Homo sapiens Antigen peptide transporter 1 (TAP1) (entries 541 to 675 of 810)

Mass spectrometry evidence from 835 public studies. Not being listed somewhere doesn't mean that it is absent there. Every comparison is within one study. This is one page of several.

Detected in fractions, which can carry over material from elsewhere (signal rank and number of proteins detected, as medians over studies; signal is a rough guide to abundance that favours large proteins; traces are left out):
myoblasts, membranes | no. 550 of 3000 (1 study)
myeloma plasma cells, cell surface | no. 480 of 2000 (1 study)
EBV B lymphoblastoid cells, cell surface | no. 560 of 2700 (1 study)
MDA-MB-231 cells, membranes | no. 720 of 4300 (1 study)
N/TERT keratinocytes, cell surface | no. 590 of 2800 (1 study)
AMO-1 cells, cell surface | no. 620 of 3000 (2 studies, 450 to 780)
cerebral cortex, sarkosyl-insoluble fraction | no. 490 of 1800 (1 study)
RPMI 8226 cells, cell surface | no. 640 of 2900 (2 studies, 620 to 660)
SUP-B15 cells, cell surface | no. 600 of 2300 (1 study)
TOM-1 cells, cell surface | no. 650 of 2300 (1 study)
L363 cells, cell surface | no. 760 of 3000 (1 study)
SK-BR-3 cells, membranes | no. 710 of 2500 (1 study)
HEK293T cells, REEP5-positive ER membrane vesicles | no. 940 of 3700 (1 study)
pancreatic cancer cell lines, nucleus | no. 830 of 2800 (1 study)
HCT116 cells, nucleus | no. 1100 of 4700 (1 study)
cerebral cortex, microvessels | no. 1300 of 6100 (1 study)
metastatic melanoma tissue, extracellular vesicles | no. 1300 of 6000 (1 study)
16HBE14o- cells, microvesicles | no. 1100 of 3800 (1 study)
retinal pigment epithelium, mitochondria-enriched fraction | no. 1200 of 4100 (1 study)
A549 cells, early endosomes (Homo sapiens with Influenza A virus) | no. 1700 of 7400 (1 study)
fibroblasts, organelles (Homo sapiens with Murine respirovirus) | no. 1800 of 6700 (1 study)
A549 cells, late endosomes (Homo sapiens with Influenza A virus) | no. 2100 of 7200 (1 study)

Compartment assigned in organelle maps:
endoplasmic reticulum | U2OS cells, Flp-In 293 cells, MRC-5 cells, fibroblasts, HFFF2 cells, liver, HEK293 cells, SGBS adipocytes, THP-1 cells, CFBE41o- cells, A549 cells

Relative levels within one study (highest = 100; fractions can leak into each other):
upper aerodigestive tract cancer cell lines 100, kidney cancer cell lines 88, central nervous system cancer cell lines 87, breast cancer cell lines 75, down to prostate cancer cell lines 32
HCC1187 cells 100, HCC70 cells 57, HCC1954 cells 54, BT-549 cells 46, down to SK-BR-3 cells 17
HCC38 cells 100, MDA-MB-157 cells 87, SUM149PT cells 85, BT-20 cells 66, down to CAL-51 cells 30
MDA-MB-231 cells 100, MDA-MB-468 cells 86, BT-549 cells 50, HCC1937 cells 42, down to HCC2157 cells 20
Kupffer cells 100, hepatic stellate cells 47, liver sinusoidal endothelial cells 22, hepatocytes 3
foreskin fibroblasts 100, induced pluripotent stem cells 21, embryoid bodies 7
RKO cells 100, induced pluripotent stem cells 30, HT-29 cells 26
EBV B lymphoblastoid cells cell surface 100, TOM-1 cells cell surface 78, SUP-B15 cells cell surface 77, KOPN-8 cells cell surface 42, down to SEM cells cell surface 5
SET-2 cells 100, KG-1a cells 76, SD-1 cells 75, KG-1 cells 44, down to OCI-AML3 cells 10
SK-MEL-3 cells 100, RPMI-7951 cells 74, SH-4 cells 30, G-361 cells 24, down to SK-MEL-1 cells 11
COG-LL-356h cells 100, TALL-104 cells 97, CCRF-SB cells 82, SUP-B15 cells 64, down to SEM cells 17
SU.86.86 cells 100, KYSE-270 cells 27, TT cells 12, COR-L24 cells 3
PNT2 cells membranes 100, SK-BR-3 cells membranes 53, Caco-2 cells membranes 23
HUVEC 100, iPSC-derived endothelial cells 23, induced pluripotent stem cells 13
fractions of trophectoderm stem cells: nanovesicles 100, whole 29, extracellular vesicles 18
CAL-33 cells 100, Jurkat cells 73, SK-N-AS cells 31, HEK293T cells 12
stromal vascular fraction 100, white adipose tissue 57, adipocytes 21
RPE1 cells 100, U2OS cells 93, HCT116 cells 76, HEK293T cells 26
SNU-387 cells 100, HLF cells 34, PLC/PRF/5 cells 30, PH5CH hepatocytes 28, down to HuH-6 cells 2
NCI-H2030 cells 100, NCI-H1975 cells 56, Jurkat cells 55, A431 cells 41, down to K562 cells 5
SW1990 cells 100, Panc 10.05 cells 11, PANC-1 cells 10, AsPC-1 cells 4, down to HPAC cells 1
Jurkat cells 100, GAMG cells 67, HepG2 cells 27, A549 cells 21, down to K562 cells 1
SNU-387 cells 100, HLF cells 34, PLC/PRF/5 cells 31, PH5CM-LTb1 cells 30, down to Huh-6 cells 2
GIN8 cells membranes 100, GIN31 cells membranes 78, GIN28 cells membranes 65, astrocytes membranes 44
KURAMOCHI cells 100, A2780 cells 98, JHOC-5 cells 86, CaOV3 cells 62, down to IGROV1 cells 14
NOMO-1 cells 100, MOLM-16 cells 39, K562 cells 11
fractions of HEK293T cells: REEP5-positive ER membrane vesicles 100, microsomes 14, whole 7
fractions of HEK293T cells: SEC61b-positive ER membrane vesicles 100, microsomes 14, whole 6
fractions of MDA-MB-231 cells: motile vesicles 100, blebbisomes 90, large extracellular vesicles 42, small extracellular vesicles 2

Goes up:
human 1BR3-hTERT immortalized fibroblasts; 6 Gy irradiation (48 h) vs untreated, in PBRM1 knockout cells: 1.3× (n=2)
human A549 lung carcinoma cells (lysate); actinomycin D + nutlin-3a vs untreated: 2.6× (n=3)
human A549 cells; PR8 wild-type influenza A virus infection vs mock: 2.3× (n=6)
human A549 cells; NS1 G184R vs NS1 G184 virus (dsRNA-binding mutant, F103/M106 background): 1.7× (n=6)
human A549 cells expressing doxycycline-induced V5-tagged proteins; IFNα (500 U/ml, 16 h) vs no IFNα, in V5-EGFP expressing cells: 14× (n=3)
human A549 cells with doxycycline-induced expression of a V5-tagged protein; interferon alpha (500 U/mL, 16 h) vs untreated, in eGFP-expressing cells: 3.5× (n=3)
human A549 lung adenocarcinoma cells; bleomycin (60 ug/mL, 72 h) vs DMSO control: 1.6× (n=5)
human A549 cells; influenza A virus infection (18 h) vs mock: 2.4× (n=3)
human A549 lung epithelial cells carrying an ISG15-promoter Renilla reporter (AIR cells); wild-type IFN-beta 1x vs mock: 1.5× (n=3)
human A549 lung epithelial cells carrying an ISG15-promoter Renilla reporter (AIR cells); wild-type IFN-beta 10x vs mock: 4× (n=3)
human A549 lung epithelial cells carrying an ISG15-promoter Renilla reporter (AIR cells); IFN-beta deltaS13 1x vs mock: 3.3× (n=3)
human A549 lung epithelial cells carrying an ISG15-promoter Renilla reporter (AIR cells); IFN-beta deltaS13 10x vs mock: 7.8× (n=3)
human A549 lung epithelial cells carrying an ISG15-promoter Renilla reporter (AIR cells); IFN-beta deltaS13 vs wild-type IFN-beta, both at 1x dose: 2.1× (n=3)
human stem cell-derived lung alveolar type II epithelial cells; nsp15 H235A EndoU mutant vs wild-type SARS-CoV-2 (48 h): 3.9× (n=3)
human stem cell-derived lung alveolar type II epithelial cells; nsp15 H235A EndoU mutant vs wild-type SARS-CoV-2 (72 h): 7.7× (n=3)
human stem cell-derived lung alveolar type II epithelial cells; nsp15 K290A EndoU mutant vs wild-type SARS-CoV-2 (72 h): 9.2× (n=3)
cultured human aortic endothelial cells; interferon gamma vs untreated: 13× (n=2)
ascending colon biopsies from pediatric patients; Crohn's disease affected area vs control: 4.3× (n=32)
ascending colon biopsies from pediatric patients; ulcerative colitis affected area vs control: 3× (n=30)
ascending colon biopsies from pediatric patients; Crohn's disease affected area vs non-affected area: 1.9× (n=32)
immortalized fetal human astrocytes (SV40); interferon-gamma vs untreated: 7× (n=3)
primary B cells isolated from human peripheral blood and cultured; EBV infection (14 days) vs uninfected: 1.4× (n=3)
primary B cells isolated from human peripheral blood and cultured; EBV infection (28 days) vs uninfected: 1.7× (n=3)
purified blood neutrophil granulocytes from humans; chronic granulomatous disease vs healthy: 2× (n=5)
human blood outgrowth endothelial cells grown in culture; interferon gamma vs untreated: 6.9× (n=3)
human bone marrow mesenchymal stem cells (hBMSCs) cultured on porous Ti-6Al-4V scaffolds for 24 h; TNT10 nanotube surface vs untreated titanium scaffold: 2.9× (n=3)
human bone marrow-derived mesenchymal stromal cells expanded in culture; adipogenic differentiation (14 days) vs undifferentiated: 2× (n=5)
cultured human brain endothelial cells; interferon gamma vs untreated: 12× (n=3)
surgically resected breast tissue from patients with triple-negative breast cancer; triple-negative breast tumor vs matched adjacent non-tumor tissue: 2.5× (n=9)
human BT-12 atypical teratoid/rhabdoid tumor cells; KIF3A knockdown vs control siRNA: 1.8× (n=4)
human Caco-2 cells; TNFa-mix vs untreated: 910× (n=6)
human Caco-2 cells; SARS-CoV-2 infection (24 h) vs mock: 1.4× (n=3)
human Calu-3 lung adenocarcinoma cells; ancestral SARS-CoV-2 (3 days) vs UV-inactivated ancestral virus: 2.4× (n=3)
human Calu-3 lung adenocarcinoma cells; ancestral SARS-CoV-2 (3 days) vs not infected: 2.5× (n=3)
human Calu-3 lung adenocarcinoma cells; alpha variant SARS-CoV-2 (3 days) vs not infected: 2.4× (n=3)
human Calu-3 lung adenocarcinoma cells; ancestral SARS-CoV-2 (7 days) vs UV-inactivated ancestral virus: 2.3× (n=3); this study has 2 more such comparisons
cultured human cardiac endothelial cells; interferon gamma vs untreated: 9× (n=3)
primary chronic lymphocytic leukemia B cells from peripheral blood of patients, cultured ex vivo; 96 h after BCR stimulation vs before stimulation: 1.8× (n=6)
formalin-fixed paraffin-embedded tissue from colorectal cancer patients; primary colorectal cancer tumour vs normal colon tissue: 2.1× (n=16)
colon mucosa from surgical resections of humans; inflamed Crohn's disease vs non-IBD control: 2.3× (n=8)
colorectal cancer patient-derived organoid cells expanded in culture; interferon gamma (600 ng/ml, 48 h) vs DMSO vehicle control: 6.3× (n=3)
cultured human cancer cells carrying mutant p53 R273H; p62 knockdown vs control shRNA: 1.5× (n=2)
cultured human cells; covalent PIN1 inhibitor CL41 vs DMSO: 1.4× (n=2)
cultured human cells; covalent PIN1 inhibitor CL71 vs DMSO: 1.4× (n=2)
cultured human cells (FamC set); Torin plus ATR inhibitor vs Torin alone: 1.5× (n=4)
cultured human cells (FamB set); Torin plus ATR inhibitor vs Torin alone: 1.6× (n=4)
pan-cytokeratin-positive keratinocytes laser-microdissected from FFPE skin biopsies of people; DRESS vs healthy skin: 3.9× (n=5)
pan-cytokeratin-positive keratinocytes laser-microdissected from FFPE skin biopsies of people; toxic epidermal necrolysis vs healthy skin: 5.2× (n=5)
microdissected parenchymal regions of pancreas from pancreatic ductal adenocarcinoma patients; neoplastic parenchyma vs histologically healthy acinar parenchyma: 2.3× (n=9)
human GSC456 glioblastoma stem cells; YRDC knockdown vs control knockdown, both in high threonine medium: 1.4× (n=4)
human HaCaT keratinocyte cell pellets; IL-1β vs vehicle control: 2.1× (n=5)
human HAP1 cells; USP18 knockout vs wild type, both treated with IFN: 21× (n=3)
human HAP1 wild-type cells; IFNγ vs untreated: 5.6× (n=3)
human HAP1 TAP2 knockout cells; IFNγ vs untreated, in TAP2 knockout cells: 5.5× (n=3)
human HFF-1 foreskin fibroblasts; HCMV infection (48 h) vs mock, in wild-type cells: 3.4× (n=4)
human HFF-1 foreskin fibroblasts; HCMV infection (72 h) vs mock, in wild-type cells: 2.7× (n=4)
human HFF-1 foreskin fibroblasts; HCMV infection (48 h) vs mock, in ZAP knockout cells: 3.2× (n=4)
human HFF-1 foreskin fibroblasts; HCMV infection (72 h) vs mock, in ZAP knockout cells: 2.4× (n=4)
human HL-60 acute myeloid leukemia cells; venetoclax-azacitidine resistant subline vs parental: 1.9× (n=4)
human HMC3 microglial cells; Torin2 (24 h) vs DMSO: 1.5× (n=3)
human hTERT RPE-1 retinal pigment epithelial cells; ionizing radiation-induced senescence vs proliferating cells: 1.6× (n=4)
cultured human umbilical vein endothelial cells; interferon gamma vs untreated: 15× (n=3)
total lysate of human IMR90 lung fibroblasts; replicative senescent vs proliferative: 1.5× (n=4)
human IMR90 lung fibroblasts; replicative senescence vs proliferative: 1.5× (n=4)
human IMR90 lung fibroblasts; replicative senescence vs proliferative, both treated with 8 uM Bortezomib for 4 h: 1.5× (n=4)
induced hepatocytes differentiated from human iPSCs in culture vs human induced pluripotent stem cells; induced hepatocytes vs iPSCs, both control: 1.6× (n=5)
infrarenal abdominal aorta tissue from human adults; aneurysm tissue without thrombus vs control aorta: 4.1× (n=5)
laser-microdissected inner epidermis (excluding stratum corneum) of human skin biopsies; lesional psoriasis skin vs healthy control skin: 2× (n=8)
intestinal biopsies (ileum or colon) from newly diagnosed, treatment-naive patients and healthy controls; Crohn's disease vs healthy control: 2.2× (n=67)
small extracellular vesicles from the supernatant of human iPSC-derived astrocytes; JC polyomavirus infection (day 21) vs mock infection: 1.6× (n=4)
small extracellular vesicles from the supernatant of human iPSC-derived astrocytes; TNFα and IL-1β stimulation (14 days) vs unstimulated: quantified only in TNFα+IL-1β D14 (n=5)
human iPSC-derived endothelial cells vs human induced pluripotent stem cells; iPSC-derived endothelial cells (day 21) vs undifferentiated iPSCs: 1.8× (n=3)
human induced pluripotent stem cells differentiated into keratinocytes in culture; day 17 of differentiation vs day 0: 3.6× (n=5)
macrophages differentiated from human induced pluripotent stem cells; IFNγ plus LPS (48 h) vs untreated: 88× (n=3)
macrophages differentiated from human induced pluripotent stem cells; IFNγ plus LPS vs IL-4 (48 h): 67× (n=3)
human iPSC-derived macrophages (KOLF2 line) differentiated in culture; LPS (24 h) vs unstimulated: 2× (n=3)
human jejunal enteroids derived from adult stem cells; basal-out suspension culture vs Matrigel culture, both in differentiation medium for 6 days: 1.9× (n=4)
human jejunal enteroids derived from adult stem cells; apical-out suspension culture vs Matrigel culture, both in differentiation medium for 6 days: 2.4× (n=4)
human JeKo-1 mantle cell lymphoma cells with CRISPR activation; CTL019 CAR-T cells (3 days) vs no CAR-T cells, non-targeting control: 14× (n=3)
human JMSU1 bladder cancer cells; erdafitinib-resistant vs parental: 1.8× (n=3)
cultured human kidney endothelial cells; interferon gamma vs untreated: 9.4× (n=3)
immortalized human KM155C25 skeletal muscle satellite cells; differentiation day 1 (24 h) vs proliferating myoblasts (day -1): 1.3× (n=3)
immortalized human KM155C25 skeletal muscle satellite cells; differentiation day 2 (48 h) vs proliferating myoblasts (day -1): 1.4× (n=3)